Tbc1d10a (TBC1 domain family, member 10a) in Rattus norvegicus

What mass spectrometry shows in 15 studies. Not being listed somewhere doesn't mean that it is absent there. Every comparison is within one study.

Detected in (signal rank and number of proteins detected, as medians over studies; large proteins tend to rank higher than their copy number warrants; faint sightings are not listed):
• urine  #620 of 1900 (1 study)
• kidney  #1700 of 7300 (3 studies, 1100 to 3000)
• cultured neuronal cells  #1700 of 6300 (1 study)
• kidney tubules  #2100 of 5900 (1 study)
• spinal cord  #2700 of 6900 (2 studies, 2600 to 2800)
• NR8383 cells  #3000 of 6000 (1 study)
• bone marrow mesenchymal stromal cells  #3400 of 7300 (1 study)
• glomerulus  #3200 of 6200 (1 study)
• hippocampus  #3900 of 8500 (2 studies, 3500 to 4300)
• frontal cortex  #3200 of 4800 (1 study)
• cerebellum molecular layer  #3400 of 5100 (1 study)
• neurointermediate lobe of pituitary  #5300 of 7800 (1 study)
• INS-1E cells  #6500 of 10000 (1 study)

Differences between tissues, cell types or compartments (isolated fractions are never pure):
• cytoplasm vs total lysate — Rattus norvegicus INS-1E cells — 1.6x higher (n=3)
• tubules vs glomeruli, after ex vivo perifusion — Rattus norvegicus — 2.9x higher (n=3)